## ino1 (Inositol-3-phosphate synthase) in Mycobacterium tuberculosis

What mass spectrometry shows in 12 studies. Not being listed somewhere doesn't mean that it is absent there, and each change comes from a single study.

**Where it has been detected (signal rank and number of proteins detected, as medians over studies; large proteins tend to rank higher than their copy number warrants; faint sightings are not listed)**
• cultured cells; #320 of 2000 (11 studies, middle half 300 to 450)

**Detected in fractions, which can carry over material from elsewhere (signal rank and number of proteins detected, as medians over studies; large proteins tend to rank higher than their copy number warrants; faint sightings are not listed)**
• cultured cells, culture medium; #200 of 730 (1 study)

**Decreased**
• Mycobacterium tuberculosis H37Rv cultured in Middlebrook 7H9 broth | DETA/NO (20 h) vs untreated | 2.3x (n=3)
• cell lysate of Mycobacterium tuberculosis clinical isolate S169 cultures | acid stress pH 4.5 vs pH 6.5 | 2.7x (n=3)